## Proteins secreted by human dental pulp stem cells into serum-free medium (1 to 286 of 2293)

Dental pulp stem cells are mesenchymal stromal cells isolated from the pulp of permanent teeth, studied as a source of secreted factors for regenerative therapy. Cells from separate donors were washed and kept in serum-free DMEM for 48 hours. The conditioned medium was then cleared of cells and debris, concentrated and analysed by label-free mass spectrometry.

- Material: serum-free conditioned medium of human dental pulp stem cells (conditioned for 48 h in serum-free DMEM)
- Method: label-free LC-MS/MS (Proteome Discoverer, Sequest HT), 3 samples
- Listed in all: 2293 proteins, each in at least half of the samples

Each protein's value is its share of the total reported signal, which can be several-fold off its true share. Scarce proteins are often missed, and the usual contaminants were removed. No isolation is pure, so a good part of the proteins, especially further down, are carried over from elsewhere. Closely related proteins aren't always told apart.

| rank | gene | protein name | abundance (%) |
| --- | --- | --- | --- |
| 1 | COL1A2 | Collagen alpha-2(I) chain | 9.7 |
| 2 | VIM | Vimentin | 5.7 |
| 3 | COL1A1 | Collagen alpha-1(I) chain | 3.6 |
| 4 | FN1 | Fibronectin | 3.3 |
| 5 | TIMP1 | Metalloproteinase inhibitor 1 | 2.5 |
| 6 | COL6A3 | Collagen alpha-3(VI) chain | 2.3 |
| 7 | FLNA | Filamin-A | 1.4 |
| 8 | COL6A1 | Collagen alpha-1(VI) chain | 1.4 |
| 9 | C1R | Complement C1r subcomponent | 1.3 |
| 10 | MMP2 | 72 kDa type IV collagenase | 1.3 |
| 11 | FSTL1 | Follistatin-related protein 1 | 1.3 |
| 12 | LMNA | Prelamin-A/C | 1.2 |
| 13 | LTBP1 | Latent-transforming growth factor beta-binding protein 1 | 1.1 |
| 14 | SPARC | SPARC | 1.1 |
| 15 | SERPINE1 | Plasminogen activator inhibitor 1 | 1 |
| 16 | QSOX1 | Sulfhydryl oxidase 1 | 1 |
| 17 | THBS1 | Thrombospondin-1 | 1 |
| 18 | SERPINF1 | Pigment epithelium-derived factor | 1 |
| 19 | DCN | Decorin | 0.95 |
| 20 | FBN1 | Fibrillin-1 | 0.92 |
| 21 | ACTN4 | Alpha-actinin-4 | 0.9 |
| 22 | C1S | Complement C1s subcomponent | 0.9 |
| 23 | PCOLCE | Procollagen C-endopeptidase enhancer 1 | 0.88 |
| 24 | ANXA2 | Annexin A2 | 0.86 |
| 25 | PKM | Pyruvate kinase PKM | 0.86 |
| 26 | FBLN1 | Fibulin-1 | 0.8 |
| 27 | COL12A1 | Collagen alpha-1(XII) chain | 0.77 |
| 28 | B2M | Beta-2-microglobulin | 0.72 |
| 29 | LGALS1 | Galectin-1 | 0.71 |
| 30 | CLU | Clusterin | 0.7 |
| 31 | AHNAK | Neuroblast differentiation-associated protein AHNAK | 0.7 |
| 32 | COL6A2 | Collagen alpha-2(VI) chain | 0.66 |
| 33 | ENO1 | Alpha-enolase | 0.65 |
| 34 | PLEC | Plectin | 0.57 |
| 35 | TIMP2 | Metalloproteinase inhibitor 2 | 0.55 |
| 36 | FST | Follistatin | 0.54 |
| 37 | ALDOA | Fructose-bisphosphate aldolase A | 0.53 |
| 38 | IGFBP7 | Insulin-like growth factor-binding protein 7 | 0.51 |
| 39 | GAPDH | Glyceraldehyde-3-phosphate dehydrogenase | 0.51 |
| 40 | ACTN1 | Alpha-actinin-1 | 0.5 |
| 41 | FLNB | Filamin-B | 0.5 |
| 42 | LAMB1 | Laminin subunit beta-1 | 0.49 |
| 43 | IGFBP6 | Insulin-like growth factor-binding protein 6 | 0.46 |
| 44 | MYH9 | Myosin-9 | 0.45 |
| 45 | LAMA4 | Laminin subunit alpha-4 | 0.45 |
| 46 | ECM1 | Extracellular matrix protein 1 | 0.45 |
| 47 | COL5A2 | Collagen alpha-2(V) chain | 0.44 |
| 48 | VCL | Vinculin | 0.43 |
| 49 | LDHA | L-lactate dehydrogenase A chain | 0.41 |
| 50 | DKK3 | Dickkopf-related protein 3 | 0.4 |
| 51 | LUM | Lumican | 0.39 |
| 52 | YWHAZ | 14-3-3 protein zeta/delta | 0.38 |
| 53 | LGALS3BP | Galectin-3-binding protein | 0.38 |
| 54 | LAMC1 | Laminin subunit gamma-1 | 0.38 |
| 55 | MSN | Moesin | 0.38 |
| 56 | PTX3 | Pentraxin-related protein PTX3 | 0.38 |
| 57 | FBN2 | Fibrillin-2 | 0.37 |
| 58 | TGFBI | Transforming growth factor-beta-induced protein ig-h3 | 0.37 |
| 59 | PPIA | Peptidyl-prolyl cis-trans isomerase A | 0.36 |
| 60 | PFN1 | Profilin-1 | 0.35 |
| 61 | NUCB1 | Nucleobindin-1 | 0.34 |
| 62 | TPM4 | Tropomyosin alpha-4 chain | 0.34 |
| 63 | TKT | Transketolase | 0.34 |
| 64 | HSP90AB1 | Heat shock protein HSP 90-beta | 0.33 |
| 65 | TPM1 | Tropomyosin alpha-1 chain | 0.33 |
| 66 | CST3 | Cystatin-C | 0.33 |
| 67 | ACTA2 | Actin, aortic smooth muscle | 0.32 |
| 68 | TPI1 | Triosephosphate isomerase | 0.31 |
| 69 | CTSB | Cathepsin B | 0.31 |
| 70 | IGFBP4 | Insulin-like growth factor-binding protein 4 | 0.28 |
| 71 | COL3A1 | Collagen alpha-1(III) chain | 0.25 |
| 72 | BGN | Biglycan | 0.25 |
| 73 | PXDN | Peroxidasin homolog | 0.25 |
| 74 | SVEP1 | Sushi, von Willebrand factor type A, EGF and pentraxin domain-containing protein 1 | 0.25 |
| 75 | HSPG2 | Basement membrane-specific heparan sulfate proteoglycan core protein | 0.24 |
| 76 | FLNC | Filamin-C | 0.23 |
| 77 | CLSTN1 | Calsyntenin-1 | 0.23 |
| 78 | NID1 | Nidogen-1 | 0.23 |
| 79 | ENSEMBL:ENSBTAP00000007350 | (Bos taurus) similar to Complement C4-A precursor | 0.23 |
| 80 | PPIB | Peptidyl-prolyl cis-trans isomerase B | 0.23 |
| 81 | PRDX1 | Peroxiredoxin-1 | 0.22 |
| 82 | MASP1 | Mannan-binding lectin serine protease 1 | 0.21 |
| 83 | GSN | Gelsolin | 0.21 |
| 84 | P4HB | Protein disulfide-isomerase | 0.21 |
| 85 | COL4A2 | Collagen alpha-2(IV) chain | 0.2 |
| 86 | AEBP1 | Adipocyte enhancer-binding protein 1 | 0.2 |
| 87 | ACTBL2 | Beta-actin-like protein 2 | 0.2 |
| 88 | LTBP2 | Latent-transforming growth factor beta-binding protein 2 | 0.2 |
| 89 | COL5A1 | Collagen alpha-1(V) chain | 0.19 |
| 90 | HSPA8 | Heat shock cognate 71 kDa protein | 0.19 |
| 91 | TNC | Tenascin | 0.19 |
| 92 | TLN1 | Talin-1 | 0.19 |
| 93 | OLFML3 | Olfactomedin-like protein 3 | 0.19 |
| 94 | TAGLN | Transgelin | 0.18 |
| 95 | S100A6 | Protein S100-A6 | 0.18 |
| 96 | REFSEQ:XP_001252647 | (Bos taurus) similar to endopin 2B | 0.18 |
| 97 | EEF2 | Elongation factor 2 | 0.17 |
| 98 | LRP1 | Prolow-density lipoprotein receptor-related protein 1 | 0.17 |
| 99 | SERPINE2 | Glia-derived nexin | 0.17 |
| 100 | PGK1 | Phosphoglycerate kinase 1 | 0.17 |
| 101 | NME2 | Nucleoside diphosphate kinase B | 0.16 |
| 102 | HNRNPA1 | Heterogeneous nuclear ribonucleoprotein A1 | 0.16 |
| 103 | PDIA3 | Protein disulfide-isomerase A3 | 0.16 |
| 104 | MXRA5 | Matrix-remodeling-associated protein 5 | 0.16 |
| 105 | CFL1 | Cofilin-1 | 0.16 |
| 106 | ANXA1 | Annexin A1 | 0.15 |
| 107 | HNRNPA2B1 | Heterogeneous nuclear ribonucleoproteins A2/B1 | 0.15 |
| 108 | ENSEMBL:ENSBTAP00000018574 | (Bos taurus) 55 kDa protein | 0.15 |
| 109 | HSPA5 | Endoplasmic reticulum chaperone BiP | 0.15 |
| 110 | HSP90B1 | Endoplasmin | 0.15 |
| 111 | YWHAE | 14-3-3 protein epsilon | 0.15 |
| 112 | HSP90AA1 | Heat shock protein HSP 90-alpha | 0.15 |
| 113 | CALR | Calreticulin | 0.15 |
| 114 | CLEC11A | C-type lectin domain family 11 member A | 0.15 |
| 115 | POSTN | Periostin | 0.14 |
| 116 | GDI2 | Rab GDP dissociation inhibitor beta | 0.14 |
| 117 | MFGE8 | Lactadherin | 0.14 |
| 118 | PLOD3 | Multifunctional procollagen lysine hydroxylase and glycosyltransferase LH3 | 0.13 |
| 119 | LGALS3 | Galectin-3 | 0.13 |
| 120 | RPS3 | Small ribosomal subunit protein uS3 | 0.13 |
| 121 | SERPINH1 | Serpin H1 | 0.13 |
| 122 | EEF1A1 | Elongation factor 1-alpha 1 | 0.12 |
| 123 | CD248 | Endosialin | 0.12 |
| 124 | CALD1 | Caldesmon | 0.12 |
| 125 | VASN | Vasorin | 0.12 |
| 126 | TUBA1A | Tubulin alpha-1A chain | 0.11 |
| 127 | ANXA5 | Annexin A5 | 0.11 |
| 128 | MFAP4 | Microfibril-associated glycoprotein 4 | 0.11 |
| 129 | GAS6 | Growth arrest-specific protein 6 | 0.11 |
| 130 | SPTBN1 | Spectrin beta chain, non-erythrocytic 1 | 0.11 |
| 131 | NCL | Nucleolin | 0.11 |
| 132 | EDIL3 | EGF-like repeat and discoidin I-like domain-containing protein 3 | 0.11 |
| 133 | THBS2 | Thrombospondin-2 | 0.11 |
| 134 | MYL6 | Myosin light polypeptide 6 | 0.11 |
| 135 | PLOD1 | Procollagen-lysine,2-oxoglutarate 5-dioxygenase 1 | 0.1 |
| 136 | SPTAN1 | Spectrin alpha chain, non-erythrocytic 1 | 0.1 |
| 137 | SERPING1 | Plasma protease C1 inhibitor | 0.1 |
| 138 | VCAN | Versican core protein | 0.1 |
| 139 | ENSEMBL:ENSBTAP00000016046 | (Bos taurus) similar to fibulin-1 C isoform 1 | 0.1 |
| 140 | CALM3 | Calmodulin-3 | 0.097 |
| 141 | TAGLN2 | Transgelin-2 | 0.096 |
| 142 | PGAM1 | Phosphoglycerate mutase 1 | 0.095 |
| 143 | TMSB4X | Thymosin beta-4 | 0.095 |
| 144 | FBLN5 | Fibulin-5 | 0.094 |
| 145 | TUBB4B | Tubulin beta-4B chain | 0.094 |
| 146 | CD44 | CD44 antigen | 0.093 |
| 147 | ANXA6 | Annexin A6 | 0.092 |
| 148 | TXN | Thioredoxin | 0.092 |
| 149 | REFSEQ:XP_585019 | (Bos taurus) similar to afamin | 0.091 |
| 150 | TXNRD1 | Thioredoxin reductase 1, cytoplasmic | 0.09 |
| 151 | EZR | Ezrin | 0.089 |
| 152 | HMCN1 | Hemicentin-1 | 0.089 |
| 153 | S100A11 | Protein S100-A11 | 0.089 |
| 154 | COTL1 | Coactosin-like protein | 0.088 |
| 155 | ENSEMBL:ENSBTAP00000024462 | (Bos taurus) 47 kDa protein | 0.087 |
| 156 | WDR1 | WD repeat-containing protein 1 | 0.087 |
| 157 | LDHB | L-lactate dehydrogenase B chain | 0.085 |
| 158 | ARHGDIA | Rho GDP-dissociation inhibitor 1 | 0.084 |
| 159 | CALU | Calumenin | 0.084 |
| 160 | IQGAP1 | Ras GTPase-activating-like protein IQGAP1 | 0.083 |
| 161 | P3H1 | Prolyl 3-hydroxylase 1 | 0.082 |
| 162 | SSC5D | Soluble scavenger receptor cysteine-rich domain-containing protein SSC5D | 0.082 |
| 163 | SDF4 | 45 kDa calcium-binding protein | 0.081 |
| 164 | PSG4 | Pregnancy-specific beta-1-glycoprotein 4 | 0.08 |
| 165 | PARK7 | Parkinson disease protein 7 | 0.079 |
| 166 | NPM1 | Nucleophosmin | 0.079 |
| 167 | PLOD2 | Procollagen-lysine,2-oxoglutarate 5-dioxygenase 2 | 0.078 |
| 168 | APP | Amyloid-beta precursor protein | 0.078 |
| 169 | MMP1 | Interstitial collagenase | 0.076 |
| 170 | PEBP1 | Phosphatidylethanolamine-binding protein 1 | 0.075 |
| 171 | CORO1C | Coronin-1C | 0.074 |
| 172 | YWHAB | 14-3-3 protein beta/alpha | 0.074 |
| 173 | CXCL12 | Stromal cell-derived factor 1 | 0.074 |
| 174 | ENSEMBL:ENSBTAP00000018229 | (Bos taurus) 54 kDa protein | 0.071 |
| 175 | FKBP10 | Peptidyl-prolyl cis-trans isomerase FKBP10 | 0.071 |
| 176 | CFH | Complement factor H | 0.07 |
| 177 | SH3BGRL3 | SH3 domain-binding glutamic acid-rich-like protein 3 | 0.07 |
| 178 | MAP1B | Microtubule-associated protein 1B | 0.07 |
| 179 | GSTP1 | Glutathione S-transferase P | 0.068 |
| 180 | VCP | Transitional endoplasmic reticulum ATPase | 0.068 |
| 181 | CLTC | Clathrin heavy chain 1 | 0.068 |
| 182 | NUCB2 | Nucleobindin-2 | 0.068 |
| 183 | EFEMP2 | EGF-containing fibulin-like extracellular matrix protein 2 | 0.067 |
| 184 | HTRA1 | Serine protease HTRA1 | 0.067 |
| 185 | GPI | Glucose-6-phosphate isomerase | 0.065 |
| 186 | IGFBP5 | Insulin-like growth factor-binding protein 5 | 0.064 |
| 187 | EMILIN1 | EMILIN-1 | 0.063 |
| 188 | MDH2 | Malate dehydrogenase, mitochondrial | 0.063 |
| 189 | HAPLN1 | Hyaluronan and proteoglycan link protein 1 | 0.063 |
| 190 | CCDC80 | Coiled-coil domain-containing protein 80 | 0.062 |
| 191 | GREM1 | Gremlin-1 | 0.061 |
| 192 | PSMD11 | 26S proteasome non-ATPase regulatory subunit 11 | 0.061 |
| 193 | OLFML2B | Olfactomedin-like protein 2B | 0.06 |
| 194 | H2AC20 | Histone H2A type 2-C | 0.059 |
| 195 | ACTR2 | Actin-related protein 2 | 0.059 |
| 196 | SFRP1 | Secreted frizzled-related protein 1 | 0.058 |
| 197 | MIF | Macrophage migration inhibitory factor | 0.057 |
| 198 | CLIC1 | Chloride intracellular channel protein 1 | 0.057 |
| 199 | ITGBL1 | Integrin beta-like protein 1 | 0.056 |
| 200 | ENPP2 | Autotaxin | 0.056 |
| 201 | CSPG4 | Chondroitin sulfate proteoglycan 4 | 0.055 |
| 202 | PSAP | Prosaposin | 0.054 |
| 203 | RPL10A | Large ribosomal subunit protein uL1 | 0.054 |
| 204 | EFEMP1 | EGF-containing fibulin-like extracellular matrix protein 1 | 0.054 |
| 205 | STC2 | Stanniocalcin-2 | 0.053 |
| 206 | FSCN1 | Fascin | 0.052 |
| 207 | PSMA1 | Proteasome subunit alpha type-1 | 0.052 |
| 208 | EIF5A | Eukaryotic translation initiation factor 5A-1 | 0.052 |
| 209 | PLAU | Urokinase-type plasminogen activator | 0.052 |
| 210 | TPT1 | Translationally-controlled tumor protein | 0.051 |
| 211 | TALDO1 | Transaldolase | 0.051 |
| 212 | UCHL1 | Ubiquitin carboxyl-terminal hydrolase isozyme L1 | 0.051 |
| 213 | PDIA6 | Protein disulfide-isomerase A6 | 0.05 |
| 214 | TMSB10 | Thymosin beta-10 | 0.05 |
| 215 | STMN1 | Stathmin | 0.049 |
| 216 | SOD1 | Superoxide dismutase [Cu-Zn] | 0.049 |
| 217 | EEF1G | Elongation factor 1-gamma | 0.049 |
| 218 | PDIA4 | Protein disulfide-isomerase A4 | 0.048 |
| 219 | CCBE1 | Collagen and calcium-binding EGF domain-containing protein 1 | 0.047 |
| 220 | LAMA2 | Laminin subunit alpha-2 | 0.047 |
| 221 | NES | Nestin | 0.046 |
| 222 | GPC1 | Glypican-1 | 0.046 |
| 223 | PRDX2 | Peroxiredoxin-2 | 0.046 |
| 224 | ALCAM | CD166 antigen | 0.046 |
| 225 | LOXL2 | Lysyl oxidase homolog 2 | 0.046 |
| 226 | MAN1A1 | Mannosyl-oligosaccharide 1,2-alpha-mannosidase IA | 0.045 |
| 227 | ACTR3 | Actin-related protein 3 | 0.045 |
| 228 | COLEC12 | Collectin-12 | 0.045 |
| 229 | PLS3 | Plastin-3 | 0.045 |
| 230 | IGFBP2 | Insulin-like growth factor-binding protein 2 | 0.045 |
| 231 | H2BC18 | Histone H2B type 2-F | 0.045 |
| 232 | CTHRC1 | Collagen triple helix repeat-containing protein 1 | 0.044 |
| 233 | AXL | Tyrosine-protein kinase receptor UFO | 0.044 |
| 234 | MAP4 | Microtubule-associated protein 4 | 0.044 |
| 235 | LOX | Protein-lysine 6-oxidase | 0.044 |
| 236 | TXNDC5 | Thioredoxin domain-containing protein 5 | 0.043 |
| 237 | DBI | Acyl-CoA-binding protein | 0.043 |
| 238 | MXRA8 | Matrix remodeling-associated protein 8 | 0.042 |
| 239 | RPS27A | Ubiquitin-ribosomal protein eS31 fusion protein | 0.042 |
| 240 | ILF3 | Interleukin enhancer-binding factor 3 | 0.042 |
| 241 | CLIC4 | Chloride intracellular channel protein 4 | 0.041 |
| 242 | PRDX6 | Peroxiredoxin-6 | 0.041 |
| 243 | CAP1 | Adenylyl cyclase-associated protein 1 | 0.041 |
| 244 | CD109 | CD109 antigen | 0.041 |
| 245 | IGFBP3 | Insulin-like growth factor-binding protein 3 | 0.041 |
| 246 | CBR1 | Carbonyl reductase [NADPH] 1 | 0.04 |
| 247 | CDH11 | Cadherin-11 | 0.04 |
| 248 | NRP1 | Neuropilin-1 | 0.04 |
| 249 | TBCA | Tubulin-specific chaperone A | 0.039 |
| 250 | HSPA1B | Heat shock 70 kDa protein 1B | 0.039 |
| 251 | MDH1 | Malate dehydrogenase, cytoplasmic | 0.039 |
| 252 | GOT2 | Aspartate aminotransferase, mitochondrial | 0.039 |
| 253 | APLP2 | Amyloid beta precursor like protein 2 | 0.039 |
| 254 | COL4A1 | Collagen alpha-1(IV) chain | 0.039 |
| 255 | COL5A3 | Collagen alpha-3(V) chain | 0.039 |
| 256 | YWHAQ | 14-3-3 protein theta | 0.039 |
| 257 | MYL12B | Myosin regulatory light chain 12B | 0.038 |
| 258 | ADAM10 | Disintegrin and metalloproteinase domain-containing protein 10 | 0.038 |
| 259 | H4C1 | Histone H4 | 0.038 |
| 260 | INHBA | Inhibin beta A chain | 0.037 |
| 261 | HSPD1 | 60 kDa heat shock protein, mitochondrial | 0.037 |
| 262 | HMGB1 | High mobility group protein B1 | 0.037 |
| 263 | LAMB2 | Laminin subunit beta-2 | 0.037 |
| 264 | RCN1 | Reticulocalbin-1 | 0.037 |
| 265 | NIBAN2 | Protein Niban 2 | 0.036 |
| 266 | CSRP1 | Cysteine and glycine-rich protein 1 | 0.036 |
| 267 | UGP2 | UTP--glucose-1-phosphate uridylyltransferase | 0.036 |
| 268 | HSPA4 | Heat shock 70 kDa protein 4 | 0.036 |
| 269 | MMP3 | Stromelysin-1 | 0.036 |
| 270 | PAMR1 | Inactive serine protease PAMR1 | 0.036 |
| 271 | AKR1B1 | Aldo-keto reductase family 1 member B1 | 0.036 |
| 272 | DPYSL2 | Dihydropyrimidinase-related protein 2 | 0.036 |
| 273 | GLO1 | Lactoylglutathione lyase | 0.035 |
| 274 | HNRNPD | Heterogeneous nuclear ribonucleoprotein D0 | 0.035 |
| 275 | TPM3 | Tropomyosin alpha-3 chain | 0.035 |
| 276 | SYNCRIP | Heterogeneous nuclear ribonucleoprotein Q | 0.035 |
| 277 | ARPC2 | Actin-related protein 2/3 complex subunit 2 | 0.035 |
| 278 | RCN3 | Reticulocalbin-3 | 0.035 |
| 279 | CTSZ | Cathepsin Z | 0.034 |
| 280 | EIF4A1 | Eukaryotic initiation factor 4A-I | 0.034 |
| 281 | PRKCSH | Glucosidase 2 subunit beta | 0.034 |
| 282 | PLIN3 | Perilipin-3 | 0.034 |
| 283 | IGF2 | Insulin-like growth factor 2 | 0.034 |
| 284 | CCT5 | T-complex protein 1 subunit epsilon | 0.034 |
| 285 | HSPE1 | 10 kDa heat shock protein, mitochondrial | 0.033 |
| 286 | SERPINB6 | Serpin B6 | 0.033 |

Type I and type VI collagens, fibronectin and other matrix proteins lead the list, along with the protease MMP2 and the protease regulators TIMP1 and SERPINE1, the typical output of a matrix-producing stromal cell. Vimentin, filamins, lamin A/C and glycolytic enzymes such as enolase and GAPDH also rank high. These are intracellular proteins, so part of the signal probably comes from released cell contents or vesicles rather than classical secretion.